## PBANKA_1409900 AP-1 complex subunit mu-1, putative in Plasmodium berghei

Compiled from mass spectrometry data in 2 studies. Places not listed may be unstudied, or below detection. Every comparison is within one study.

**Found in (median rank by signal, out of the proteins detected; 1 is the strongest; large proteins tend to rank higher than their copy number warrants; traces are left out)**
* schizonts: no. 970 of 1800 (1 study)

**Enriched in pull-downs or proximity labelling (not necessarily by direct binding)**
* anti-RFP pull-downs from Plasmodium berghei ANKA gametocytes | mCherry-PP1c pull-down vs wild-type control pull-down | 2.8-fold (n=5)
* anti-RFP pull-downs from Plasmodium berghei ANKA schizonts | mCherry-PP1c pull-down vs wild-type control pull-down | 2.4-fold (n=5)